## Cdhr2 – Cadherin-related family member 2, Rattus norvegicus

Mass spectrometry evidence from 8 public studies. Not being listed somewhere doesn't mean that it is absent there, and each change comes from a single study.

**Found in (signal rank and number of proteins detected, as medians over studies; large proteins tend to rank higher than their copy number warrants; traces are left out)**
intestinal fluid  #45 of 480 (1 study)
urine  #340 of 1900 (1 study)
kidney  #1300 of 7300 (3 studies, 1000 to 1600)
kidney tubules  #1700 of 5900 (1 study)
glomerulus  #2700 of 6200 (1 study)
INS-1E cells  #5500 of 10000 (1 study)

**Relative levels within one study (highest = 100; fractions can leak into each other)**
kidney 100

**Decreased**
hippocampus of 8.5-month-old male rats; NHE6 knockout vs wild type: 3.7-fold (n=7)
rat INS-1E insulinoma cells; thapsigargin 200 nM (16 h) vs untreated: 2.5-fold (n=2)
rat INS-1E insulinoma cells; thapsigargin 200 nM (24 h) vs untreated: 3.7-fold (n=2)
rat INS-1E insulinoma cells; palmitate 0.4 mM (24 h) vs untreated: 1.5-fold (n=2)

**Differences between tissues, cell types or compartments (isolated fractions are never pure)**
Rattus norvegicus; testis vs kidney: quantified only in kidney (n=4)